== Proteins co-purifying with FLAG-tagged HCK from human HKE3 colorectal cancer cells ==

FLAG-tagged HCK was expressed in HKE3 cells, pulled down with anti-FLAG beads and compared with empty-vector pull-downs. HCK is a Src-family tyrosine kinase normally found in myeloid cells, so here it is an exogenously expressed bait. HKE3 derives from HCT116 colorectal cancer cells with the mutant KRAS G13D allele disrupted, leaving low, non-transforming mutant KRAS.

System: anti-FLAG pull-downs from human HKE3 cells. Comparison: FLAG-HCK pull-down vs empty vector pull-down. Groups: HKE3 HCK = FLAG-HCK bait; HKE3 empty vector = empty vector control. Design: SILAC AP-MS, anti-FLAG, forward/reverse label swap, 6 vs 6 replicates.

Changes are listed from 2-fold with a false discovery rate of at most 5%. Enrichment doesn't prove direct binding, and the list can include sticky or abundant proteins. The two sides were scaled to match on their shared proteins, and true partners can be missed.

Of 637 proteins compared, 12 were enriched.

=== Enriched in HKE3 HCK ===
HCK (Tyrosine-protein kinase HCK): 23-fold, 6/6 agree; CDC37 (Hsp90 co-chaperone Cdc37): 8.6-fold, 6/6 agree; HSP90AA1 (Heat shock protein HSP 90-alpha): 8.1-fold, 6/6 agree; HSP90AB1/HSP90AB3P (Heat shock protein HSP 90-beta): 6.3-fold, 6/6 agree; HSP90AB2P (Putative heat shock protein HSP 90-beta 2): 6.1-fold, 6/6 agree; CAPRIN1 (Caprin-1): 3.3-fold, 4/4 agree; SLIRP (SRA stem-loop-interacting RNA-binding protein, mitochondrial): 3.2-fold, 5/6 agree; HSPB1 (Heat shock protein beta-1): 3.1-fold, 6/6 agree.
TXNDC12 (Thioredoxin domain-containing protein 12): 3-fold, 6/6 agree; LRPPRC (Leucine-rich PPR motif-containing protein, mitochondrial): 2.9-fold, 6/6 agree; DSP (Desmoplakin): 2.5-fold, 5/5 agree; KCTD5 (BTB/POZ domain-containing protein KCTD5): 2.3-fold, 6/6 agree.

The strongest partners are the kinase-specific co-chaperone CDC37 together with HSP90-alpha and HSP90-beta, the chaperone machinery that stabilises many protein kinases. Several other enriched proteins, such as LRPPRC, SLIRP and desmoplakin, are weaker and may reflect nonspecific binding.